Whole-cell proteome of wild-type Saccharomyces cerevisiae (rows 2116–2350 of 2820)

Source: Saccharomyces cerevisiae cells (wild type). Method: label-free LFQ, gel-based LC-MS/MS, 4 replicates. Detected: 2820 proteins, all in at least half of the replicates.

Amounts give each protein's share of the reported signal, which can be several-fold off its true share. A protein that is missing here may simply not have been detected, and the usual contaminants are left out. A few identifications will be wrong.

| rank | gene name | accession | name | amount (ppm) | found in |
| --- | --- | --- | --- | --- | --- |
| 2116 | RAD51 | P25454 | DNA repair protein RAD51 | 14 | 4/4 |
| 2117 | MTR2 | P34232 | mRNA transport regulator MTR2 | 14 | 4/4 |
| 2118 | MRPL16 | P38064 | Large ribosomal subunit protein uL16m | 14 | 4/4 |
| 2119 | RNH202 | Q05635 | Ribonuclease H2 subunit B | 14 | 4/4 |
| 2120 | CBF2 | P32504 | Centromere DNA-binding protein complex CBF3 subunit A | 14 | 4/4 |
| 2121 | VAR1 | P02381 | Small ribosomal subunit protein uS3m | 14 | 4/4 |
| 2122 | UBC7 | Q02159 | Ubiquitin-conjugating enzyme E2 7 | 14 | 4/4 |
| 2123 | SEM1 | O94742 | 26S proteasome complex subunit SEM1 | 14 | 4/4 |
| 2124 | SDT1 | P53078 | Suppressor of disruption of TFIIS | 14 | 4/4 |
| 2125 | HSL7 | P38274 | Protein arginine N-methyltransferase HSL7 | 14 | 4/4 |
| 2126 | CDC31 | P06704 | Cell division control protein 31 | 14 | 4/4 |
| 2127 | PPM2 | Q08282 | tRNA wybutosine-synthesizing protein 4 | 14 | 4/4 |
| 2128 | SMY2 | P32909 | Protein SMY2 | 14 | 4/4 |
| 2129 | GYP1 | Q08484 | GTPase-activating protein GYP1 | 14 | 3/4 |
| 2130 | SNP1 | Q00916 | U1 small nuclear ribonucleoprotein 70 kDa homolog | 14 | 3/4 |
| 2131 | PTP1 | P25044 | Tyrosine-protein phosphatase 1 | 14 | 4/4 |
| 2132 | RIM11 | P38615 | Serine/threonine-protein kinase RIM11/MSD1 | 14 | 4/4 |
| 2133 | TIM54 | P47045 | Mitochondrial import inner membrane translocase subunit TIM54 | 14 | 4/4 |
| 2134 | RCY1 | P39531 | Recyclin-1 | 14 | 4/4 |
| 2135 | GIS1 | Q03833 | Transcriptional activator/repressor GIS1 | 14 | 3/4 |
| 2136 | KSS1 | P14681 | Mitogen-activated protein kinase KSS1 | 14 | 4/4 |
| 2137 | PBP2 | P38151 | PAB1-binding protein 2 | 14 | 3/4 |
| 2138 | TSR2 | Q06672 | Pre-rRNA-processing protein TSR2 | 14 | 4/4 |
| 2139 | YML096W | Q04489 | Asparagine synthetase domain-containing protein YML096W | 14 | 4/4 |
| 2140 | RRP42 | Q12277 | Exosome complex component RRP42 | 14 | 3/4 |
| 2141 | YOR238W | Q08634 | Uncharacterized protein YOR238W | 14 | 4/4 |
| 2142 | DEG1 | P31115 | tRNA pseudouridine(38/39) synthase | 14 | 3/4 |
| 2143 | STE2 | D6VTK4 | Pheromone alpha factor receptor | 13 | 4/4 |
| 2144 | TRS120 | Q04183 | Trafficking protein particle complex II-specific subunit 120 | 13 | 4/4 |
| 2145 | DPB3 | P27344 | DNA polymerase epsilon subunit C | 13 | 4/4 |
| 2146 | CGI121 | Q03705 | EKC/KEOPS complex subunit CGI121 | 13 | 4/4 |
| 2147 | BUD22 | Q04347 | Bud site selection protein 22 | 13 | 4/4 |
| 2148 | ECM21 | P38167 | Protein ECM21 | 13 | 4/4 |
| 2149 | ERV41 | Q04651 | ER-derived vesicles protein ERV41 | 13 | 4/4 |
| 2150 | NUF2 | P33895 | Kinetochore protein NUF2 | 13 | 2/4 |
| 2151 | NCS2 | P53923 | Cytoplasmic tRNA 2-thiolation protein 2 | 13 | 4/4 |
| 2152 | ERP3 | Q12403 | Protein ERP3 | 13 | 4/4 |
| 2153 | MOB1 | P40484 | DBF2 kinase activator protein MOB1 | 13 | 3/4 |
| 2154 | YLR126C | Q12288 | Putative glutamine amidotransferase YLR126C | 13 | 4/4 |
| 2155 | PAH1 | P32567 | Phosphatidic acid phosphohydrolase 1 | 13 | 4/4 |
| 2156 | SWI6 | P09959 | Regulatory protein SWI6 | 13 | 4/4 |
| 2157 | SFH1 | Q06168 | Chromatin structure-remodeling complex subunit SFH1 | 13 | 3/4 |
| 2158 | TFB6 | Q08816 | General transcription and DNA repair factor IIH subunit TFB6 | 13 | 4/4 |
| 2159 | LOA1 | Q06508 | Lysophosphatidic acid:oleoyl-CoA acyltransferase 1 | 13 | 4/4 |
| 2160 | VTA1 | Q06263 | Vacuolar protein sorting-associated protein VTA1 | 13 | 2/4 |
| 2161 | MCD4 | P36051 | GPI ethanolamine phosphate transferase 1 | 13 | 4/4 |
| 2162 | MDG1 | P53885 | Signal transduction protein MDG1 | 13 | 4/4 |
| 2163 | FAR8 | Q05040 | Factor arrest protein 8 | 13 | 4/4 |
| 2164 | YAP1 | P19880 | AP-1-like transcription factor YAP1 | 13 | 4/4 |
| 2165 | UBP8 | P50102 | Ubiquitin carboxyl-terminal hydrolase 8 | 13 | 4/4 |
| 2166 | EFM4 | P40516 | Protein-lysine N-methyltransferase EFM4 | 13 | 4/4 |
| 2167 | SNL1 | P40548 | HSP70 co-chaperone SNL1 | 13 | 4/4 |
| 2168 | TMN3 | P40071 | Transmembrane 9 superfamily member 3 | 13 | 3/4 |
| 2169 | EDC1 | P53080 | Enhancer of mRNA-decapping protein 1 | 13 | 4/4 |
| 2170 | PRP11 | Q07350 | Pre-mRNA-splicing factor PRP11 | 13 | 4/4 |
| 2171 | BAP2 | P38084 | Leu/Val/Ile amino-acid permease | 13 | 4/4 |
| 2172 | FUS3 | P16892 | Mitogen-activated protein kinase FUS3 | 13 | 4/4 |
| 2173 | VPS9 | P54787 | Vacuolar protein sorting-associated protein 9 | 13 | 3/4 |
| 2174 | NTE1 | Q04958 | Lysophospholipase NTE1 | 13 | 4/4 |
| 2175 | RRP46 | P53256 | Exosome complex component RRP46 | 13 | 3/4 |
| 2176 | TPO3 | Q06451 | Polyamine transporter 3 | 13 | 4/4 |
| 2177 | AFG3 | P39925 | Mitochondrial inner membrane m-AAA protease component YTA10 | 13 | 4/4 |
| 2178 | RTR1 | P40084 | RNA polymerase II subunit B1 CTD phosphatase RTR1 | 13 | 4/4 |
| 2179 | OPI10 | Q08202 | Protein OPI10 | 13 | 4/4 |
| 2180 | HST2 | P53686 | NAD-dependent protein deacetylase HST2 | 13 | 4/4 |
| 2181 | OM14 | P38325 | Mitochondrial outer membrane protein OM14 | 13 | 4/4 |
| 2182 | PHO90 | P39535 | Low-affinity phosphate transporter PHO90 | 13 | 4/4 |
| 2183 | ERG7 | P38604 | Lanosterol synthase ERG7 | 13 | 4/4 |
| 2184 | SKG3 | Q06315 | Protein SKG3 | 13 | 2/4 |
| 2185 | URE2 | P23202 | Transcriptional regulator URE2 | 13 | 4/4 |
| 2186 | ADH5 | P38113 | Alcohol dehydrogenase 5 | 13 | 4/4 |
| 2187 | CDC36 | P06100 | General negative regulator of transcription subunit 2 | 13 | 4/4 |
| 2188 | IOC3 | P43596 | ISWI one complex protein 3 | 13 | 4/4 |
| 2189 | NUP53 | Q03790 | Nucleoporin NUP53 | 13 | 4/4 |
| 2190 | MED7 | Q08278 | Mediator of RNA polymerase II transcription subunit 7 | 13 | 3/4 |
| 2191 | MVP1 | P40959 | Sorting nexin MVP1 | 13 | 4/4 |
| 2192 | RSM24 | Q03976 | Small ribosomal subunit protein mS35 | 13 | 4/4 |
| 2193 | PDE1 | P22434 | 3',5'-cyclic-nucleotide phosphodiesterase 1 | 13 | 4/4 |
| 2194 | ERV29 | P53337 | ER-derived vesicles protein ERV29 | 13 | 3/4 |
| 2195 | SPT4 | P32914 | Transcription elongation factor SPT4 | 13 | 4/4 |
| 2196 | VID22 | Q05934 | Vacuolar import and degradation protein 22 | 13 | 3/4 |
| 2197 | BUL1 | P48524 | Ubiquitin ligase-binding protein BUL1 | 13 | 4/4 |
| 2198 | SMC4 | Q12267 | Structural maintenance of chromosomes protein 4 | 13 | 4/4 |
| 2199 | RSM19 | P53733 | Small ribosomal subunit protein uS19m | 13 | 4/4 |
| 2200 | TY1B-OL | Q12273 | Transposon Ty1-OL Gag-Pol polyprotein | 12 | 4/4 |
| 2201 | ECM31 | P38122 | 3-methyl-2-oxobutanoate hydroxymethyltransferase | 12 | 4/4 |
| 2202 | NMD2 | P38798 | Nonsense-mediated mRNA decay protein 2 | 12 | 4/4 |
| 2203 | IMP2' | P32351 | Sugar utilization regulatory protein IMP2 | 12 | 4/4 |
| 2204 | CYR1 | P08678 | Adenylate cyclase | 12 | 4/4 |
| 2205 | CSC1 | Q06538 | Calcium permeable stress-gated cation channel 1 | 12 | 4/4 |
| 2206 | APM3 | P38153 | AP-3 complex subunit mu | 12 | 4/4 |
| 2207 | MHR1 | Q06630 | Large ribosomal subunit protein mL67 | 12 | 4/4 |
| 2208 | SPB4 | P25808 | ATP-dependent rRNA helicase SPB4 | 12 | 4/4 |
| 2209 | TRS23 | Q03784 | Trafficking protein particle complex subunit 23 | 12 | 4/4 |
| 2210 | YLR413W | Q06689 | Cell membrane protein YLR413W | 12 | 4/4 |
| 2211 | FLC2 | P39719 | Flavin carrier protein 2 | 12 | 3/4 |
| 2212 | SCC2 | Q04002 | Sister chromatid cohesion protein 2 | 12 | 4/4 |
| 2213 | MPD1 | Q12404 | Protein disulfide-isomerase MPD1 | 12 | 4/4 |
| 2214 | GLC8 | P41818 | Protein GLC8 | 12 | 4/4 |
| 2215 | BUL2 | Q03758 | Ubiquitin ligase-binding protein BUL2 | 12 | 4/4 |
| 2216 | RTC1 | Q08281 | Restriction of telomere capping protein 1 | 12 | 2/4 |
| 2217 | MRP21 | P38175 | Small ribosomal subunit protein bS21m | 12 | 4/4 |
| 2218 | YEH1 | Q07804 | Sterol esterase 1 | 12 | 4/4 |
| 2219 | PEX14 | P53112 | Peroxisomal membrane protein PEX14 | 12 | 4/4 |
| 2220 | RUB1 | Q03919 | NEDD8-like protein RUB1 | 12 | 3/4 |
| 2221 | RCO1 | Q04779 | Transcriptional regulatory protein RCO1 | 12 | 4/4 |
| 2222 | VPS53 | P47061 | Vacuolar protein sorting-associated protein 53 | 12 | 4/4 |
| 2223 | PEA2 | P40091 | Protein PEA2 | 12 | 4/4 |
| 2224 | SNF12 | P53628 | Transcription regulatory protein SNF12 | 12 | 4/4 |
| 2225 | JJJ1 | P53863 | J protein JJJ1 | 12 | 3/4 |
| 2226 | RAD1 | P06777 | DNA repair protein RAD1 | 12 | 3/4 |
| 2227 | TAF10 | Q12030 | SAGA complex/transcription factor TFIID complex subunit TAF10 | 12 | 4/4 |
| 2228 | CTR1 | P49573 | Copper transport protein CTR1 | 12 | 4/4 |
| 2229 | AIM24 | P47127 | Altered inheritance of mitochondria protein 24, mitochondrial | 12 | 4/4 |
| 2230 | PTH2 | P34222 | Peptidyl-tRNA hydrolase 2 | 12 | 4/4 |
| 2231 | MRPL10 | P36520 | Large ribosomal subunit protein uL15m | 12 | 4/4 |
| 2232 | CHS1 | P08004 | Chitin synthase 1 | 12 | 3/4 |
| 2233 | AIM18 | P38884 | Altered inheritance of mitochondria protein 18, mitochondrial | 12 | 4/4 |
| 2234 | RFA3 | P26755 | Replication factor A protein 3 | 12 | 4/4 |
| 2235 | CDC34 | P14682 | Ubiquitin-conjugating enzyme E2-34 kDa | 12 | 4/4 |
| 2236 | TAF8 | Q03750 | Transcription initiation factor TFIID subunit 8 | 12 | 4/4 |
| 2237 | HOS4 | P40480 | Protein HOS4 | 12 | 3/4 |
| 2238 | YHR045W | P38775 | Putative uncharacterized protein YHR045W | 12 | 4/4 |
| 2239 | PMT3 | P47190 | Dolichyl-phosphate-mannose--protein mannosyltransferase 3 | 12 | 4/4 |
| 2240 | BTS1 | Q12051 | Geranylgeranyl pyrophosphate synthase BTS1 | 12 | 4/4 |
| 2241 | TMT1 | P32643 | Trans-aconitate 3-methyltransferase | 12 | 4/4 |
| 2242 | SLM4 | P38247 | Protein SLM4 | 12 | 4/4 |
| 2243 | PDC2 | P32896 | Protein PDC2 | 12 | 3/4 |
| 2244 | HSH155 | P49955 | U2 snRNP component HSH155 | 12 | 4/4 |
| 2245 | TCD1 | P38756 | tRNA threonylcarbamoyladenosine dehydratase 1 | 11 | 4/4 |
| 2246 | STE4 | P18851 | Guanine nucleotide-binding protein subunit beta | 11 | 4/4 |
| 2247 | TFA1 | P36100 | Transcription initiation factor IIE subunit alpha | 11 | 4/4 |
| 2248 | NMA1/NMA2 | Q06178 | Nicotinamide/nicotinic acid mononucleotide adenylyltransferase 1 | 11 | 4/4 |
| 2249 | SAM35 | P14693 | Sorting assembly machinery 35 kDa subunit | 11 | 4/4 |
| 2250 | SCO1 | P23833 | Protein SCO1, mitochondrial | 11 | 4/4 |
| 2251 | ERG29 | P40207 | Ergosterol biosynthesis protein 29 | 11 | 3/4 |
| 2252 | SNX3 | Q08826 | Sorting nexin-3 | 11 | 4/4 |
| 2253 | DIP5 | P53388 | Dicarboxylic amino acid permease | 11 | 4/4 |
| 2254 | YML020W | Q03722 | Uncharacterized protein YML020W | 11 | 4/4 |
| 2255 | NOP8 | Q08287 | 60S ribosome subunit biogenesis protein NOP8 | 11 | 3/4 |
| 2256 | IES3 | Q12345 | Ino eighty subunit 3 | 11 | 3/4 |
| 2257 | RSC1 | P53236 | Chromatin structure-remodeling complex subunit RSC1 | 11 | 4/4 |
| 2258 | YDR476C | Q03362 | Uncharacterized protein YDR476C | 11 | 4/4 |
| 2259 | PKC1 | P24583 | Protein kinase C-like 1 | 11 | 4/4 |
| 2260 | MRX12 | P47084 | MIOREX complex component 12 | 11 | 4/4 |
| 2261 | TOM22 | P49334 | Mitochondrial import receptor subunit TOM22 | 11 | 3/4 |
| 2262 | PEP5 | P12868 | E3 ubiquitin-protein ligase PEP5 | 11 | 4/4 |
| 2263 | SKY1 | Q03656 | Serine/threonine-protein kinase SKY1 | 11 | 4/4 |
| 2264 | KIC1 | P38692 | Serine/threonine-protein kinase KIC1 | 11 | 3/4 |
| 2265 | RRF1 | P38771 | Ribosome-recycling factor, mitochondrial | 11 | 4/4 |
| 2266 | MKC7 | P53379 | Aspartic proteinase MKC7 | 11 | 4/4 |
| 2267 | NST1 | P53935 | Stress response protein NST1 | 11 | 4/4 |
| 2268 | CUE1 | P38428 | Coupling of ubiquitin conjugation to ER degradation protein 1 | 11 | 3/4 |
| 2269 | FCY2 | P17064 | Purine-cytosine permease FCY2 | 11 | 3/4 |
| 2270 | RAM1 | P22007 | Protein farnesyltransferase subunit beta | 11 | 4/4 |
| 2271 | YDL085C-A | Q3E7B7 | SERF-like protein YDL085C-A | 11 | 3/4 |
| 2272 | HIF1 | Q12373 | HAT1-interacting factor 1 | 11 | 4/4 |
| 2273 | SEC9 | P40357 | Protein transport protein SEC9 | 11 | 4/4 |
| 2274 | PSP1 | P50896 | Protein PSP1 | 11 | 3/4 |
| 2275 | FSH2 | Q05015 | Family of serine hydrolases 2 | 11 | 3/4 |
| 2276 | TRS31 | Q03337 | Trafficking protein particle complex subunit 31 | 11 | 4/4 |
| 2277 | OXA1 | P39952 | Mitochondrial inner membrane protein OXA1 | 11 | 4/4 |
| 2278 | BOL1 | Q3E793 | BolA-like protein 1 | 11 | 4/4 |
| 2279 | TDA1 | Q03533 | Serine/threonine-protein kinase TDA1 | 11 | 4/4 |
| 2280 | ELF1 | P36053 | Transcription elongation factor 1 | 11 | 4/4 |
| 2281 | YMC2 | P38087 | Carrier protein YMC2, mitochondrial | 11 | 4/4 |
| 2282 | NBP2 | Q12163 | NAP1-binding protein 2 | 11 | 3/4 |
| 2283 | TFC3 | P34111 | Transcription factor tau 138 kDa subunit | 11 | 3/4 |
| 2284 | PTK2 | P47116 | Serine/threonine-protein kinase PTK2/STK2 | 11 | 4/4 |
| 2285 | SET2 | P46995 | Histone-lysine N-methyltransferase, H3 lysine-36 specific | 11 | 4/4 |
| 2286 | ABD1 | P32783 | mRNA cap guanine-N(7) methyltransferase | 11 | 4/4 |
| 2287 | GCN2 | P15442 | eIF-2-alpha kinase GCN2 | 11 | 4/4 |
| 2288 | ATP12 | P22135 | Protein ATP12, mitochondrial | 11 | 4/4 |
| 2289 | GRS2 | Q06817 | Glycine--tRNA ligase 2 | 11 | 3/4 |
| 2290 | SAM50 | P53969 | Sorting assembly machinery 50 kDa subunit | 11 | 4/4 |
| 2291 | EAF3 | Q12432 | Chromatin modification-related protein EAF3 | 11 | 4/4 |
| 2292 | ERG24 | P32462 | Delta(14)-sterol reductase ERG24 | 11 | 4/4 |
| 2293 | MDL2 | P33311 | ATP-dependent permease MDL2, mitochondrial | 11 | 4/4 |
| 2294 | TRS130 | Q03660 | Trafficking protein particle complex II-specific subunit 130 | 11 | 4/4 |
| 2295 | YKR070W | P36151 | Mitochondrial hydrolase YKR070W | 11 | 4/4 |
| 2296 | YPL067C | Q02754 | Uncharacterized protein YPL067C | 11 | 4/4 |
| 2297 | MRPL19 | P53875 | Large ribosomal subunit protein uL11m | 11 | 4/4 |
| 2298 | NVJ1 | P38881 | Nucleus-vacuole junction protein 1 | 11 | 4/4 |
| 2299 | YLR225C | Q05948 | Uncharacterized SVF1-like protein YLR225C | 11 | 3/4 |
| 2300 | NCS6 | P53088 | Cytoplasmic tRNA 2-thiolation protein 1 | 10 | 4/4 |
| 2301 | LSM1 | P47017 | LSM1-LSM7 complex subunit LSM1 | 10 | 4/4 |
| 2302 | SKI7 | Q08491 | Superkiller protein 7 | 10 | 4/4 |
| 2303 | SNX4 | P47057 | Sorting nexin-4 | 10 | 4/4 |
| 2304 | IOC2 | Q12072 | ISWI one complex protein 2 | 10 | 4/4 |
| 2305 | PRP21 | P32524 | Pre-mRNA-splicing factor PRP21 | 10 | 4/4 |
| 2306 | RNH201 | P53942 | Ribonuclease H2 subunit A | 10 | 3/4 |
| 2307 | YKL091C | P33324 | CRAL-TRIO domain-containing protein YKL091C | 10 | 4/4 |
| 2308 | PSK1 | P31374 | Serine/threonine-protein kinase PSK1 | 10 | 4/4 |
| 2309 | RPL22B | P56628 | Large ribosomal subunit protein eL22B | 10 | 3/4 |
| 2310 | FRQ1 | Q06389 | Calcium-binding protein NCS-1 | 10 | 4/4 |
| 2311 | VAM7 | P32912 | Vacuolar morphogenesis protein 7 | 10 | 3/4 |
| 2312 | MCD1 | Q12158 | Sister chromatid cohesion protein 1 | 10 | 4/4 |
| 2313 | ACF4 | P47129 | Assembly-complementing factor 4 | 10 | 3/4 |
| 2314 | LYP1 | P32487 | Lysine-specific permease | 10 | 4/4 |
| 2315 | CRZ1 | P53968 | Transcriptional regulator CRZ1 | 10 | 4/4 |
| 2316 | BOI1 | P38041 | BEM1-interacting protein 1 | 10 | 4/4 |
| 2317 | COQ9 | Q05779 | Ubiquinone biosynthesis protein COQ9, mitochondrial | 10 | 4/4 |
| 2318 | YUH1 | P35127 | Ubiquitin carboxyl-terminal hydrolase YUH1 | 10 | 4/4 |
| 2319 | SWC5 | P38326 | SWR1-complex protein 5 | 10 | 4/4 |
| 2320 | TAH18 | Q12181 | NADPH-dependent diflavin oxidoreductase 1 | 10 | 4/4 |
| 2321 | MEH1 | Q02205 | Protein MEH1 | 10 | 4/4 |
| 2322 | FIS1 | P40515 | Mitochondrial fission 1 protein | 10 | 4/4 |
| 2323 | SHE4 | P51534 | SWI5-dependent HO expression protein 4 | 10 | 4/4 |
| 2324 | MRPL40 | P36534 | Large ribosomal subunit protein uL24m | 10 | 4/4 |
| 2325 | LCB3 | P47013 | Dihydrosphingosine 1-phosphate phosphatase LCB3 | 10 | 3/4 |
| 2326 | UTP30 | P36144 | Ribosome biogenesis protein UTP30 | 10 | 4/4 |
| 2327 | PDE2 | P06776 | 3',5'-cyclic-nucleotide phosphodiesterase 2 | 10 | 4/4 |
| 2328 | YCK1 | P23291 | Casein kinase I homolog 1 | 10 | 3/4 |
| 2329 | FBP26 | P32604 | Fructose-2,6-bisphosphatase | 10 | 4/4 |
| 2330 | YML119W | Q03208 | Uncharacterized protein YML119W | 10 | 4/4 |
| 2331 | MRPL1 | Q04599 | Large ribosomal subunit protein uL1m | 10 | 4/4 |
| 2332 | HUB1 | Q6Q546 | Ubiquitin-like modifier HUB1 | 10 | 3/4 |
| 2333 | HDA1 | P53973 | Histone deacetylase HDA1 | 10 | 4/4 |
| 2334 | AIM46 | P38885 | Altered inheritance of mitochondria protein 46, mitochondrial | 10 | 4/4 |
| 2335 | UTP23 | Q12339 | rRNA-processing protein UTP23 | 10 | 4/4 |
| 2336 | ANR2 | P36090 | Uncharacterized protein ANR2 | 10 | 4/4 |
| 2337 | GPM2 | Q12008 | Phosphoglycerate mutase 2 | 10 | 4/4 |
| 2338 | RSR1 | P13856 | Ras-related protein RSR1 | 10 | 4/4 |
| 2339 | SBE22 | P38814 | Protein SBE22 | 10 | 4/4 |
| 2340 | YGL159W | P53110 | Uncharacterized protein YGL159W | 10 | 4/4 |
| 2341 | DUG3 | P53871 | Probable glutamine amidotransferase DUG3 | 9.9 | 4/4 |
| 2342 | MIC10 | Q96VH5 | MICOS complex subunit MIC10 | 9.9 | 4/4 |
| 2343 | SWA2 | Q06677 | Auxilin-like clathrin uncoating factor SWA2 | 9.9 | 4/4 |
| 2344 | GGA1 | Q06336 | ADP-ribosylation factor-binding protein GGA1 | 9.9 | 4/4 |
| 2345 | ALG8 | P40351 | Dolichyl pyrophosphate Glc1Man9GlcNAc2 alpha-1,3-glucosyltransferase | 9.9 | 4/4 |
| 2346 | ENT1 | Q12518 | Epsin-1 | 9.8 | 4/4 |
| 2347 | YJL049W | P47048 | Uncharacterized protein YJL049W | 9.8 | 4/4 |
| 2348 | NUS1 | Q12063 | Dehydrodolichyl diphosphate synthase complex subunit NUS1 | 9.8 | 4/4 |
| 2349 | PPN2 | P40152 | Zinc-dependent endopolyphosphatase | 9.8 | 4/4 |
| 2350 | IMO32 | P53219 | Probable alcohol acetyltransferase | 9.8 | 3/4 |